## Polar metabolites in human K562 cells at 20 nM versus 2000 nM folic acid

K562 human leukaemia cells with erythroid features were cultured for 48 hours in RPMI containing 20 nM or 2000 nM folic acid, and polar metabolites were measured by LC-MS. 10-formyl-tetrahydrofolate donates carbons to the purine ring at the steps that use glycinamide ribonucleotide and AICAR. Thymidylate synthesis also depends on folate.

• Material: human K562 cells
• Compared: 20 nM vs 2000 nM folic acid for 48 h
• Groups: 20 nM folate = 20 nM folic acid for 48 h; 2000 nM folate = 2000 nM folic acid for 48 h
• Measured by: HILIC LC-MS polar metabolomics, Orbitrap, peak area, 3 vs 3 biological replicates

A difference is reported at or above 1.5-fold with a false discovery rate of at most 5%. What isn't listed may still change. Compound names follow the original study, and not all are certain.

Of 132 compounds tested, 9 were higher and 13 lower in “20 nM folate” than in “2000 nM folate”.

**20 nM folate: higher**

| molecule | fold change | replicates agreeing |
| --- | --- | --- |
| AICAR | 17× | 3/3 |
| Glycineamide ribonucleotide | 8.5× | 3/3 |
| Ribose 1-phosphate | 3.5× | 3/3 |
| Serine | 2.4× | 3/3 |
| IMP | 2.3× | 3/3 |
| Urocanic acid | 1.8× | 3/3 |
| ADP-ribose | 1.8× | 3/3 |
| Lysine | 1.7× | 3/3 |
| Histidine | 1.6× | 3/3 |

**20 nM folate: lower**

| metabolite | fold change | replicates agreeing |
| --- | --- | --- |
| Inosine | 5.3× | 3/3 |
| Cytidine | 2.3× | 3/3 |
| Glycerophosphocholine | 1.8× | 3/3 |
| dATP | 1.6× | 3/3 |
| ADP | 1.6× | 3/3 |
| dCTP | 1.6× | 3/3 |
| Orotic acid | 1.6× | 3/3 |
| Guanine | 1.6× | 3/3 |
| GMP | 1.6× | 3/3 |
| 2-Oxoisovaleric acid | 1.5× | 3/3 |
| Glycine | 1.5× | 3/3 |
| Glycerol 3-phosphate | 1.5× | 3/3 |
| ATP | 1.5× | 3/3 |

Purine synthesis intermediates accumulate: AICAR rises about 17-fold and glycinamide ribonucleotide 8.5-fold. Several downstream purines and nucleotides fall, including inosine, GMP, ATP and dATP, although IMP rises. Serine is up and glycine is down.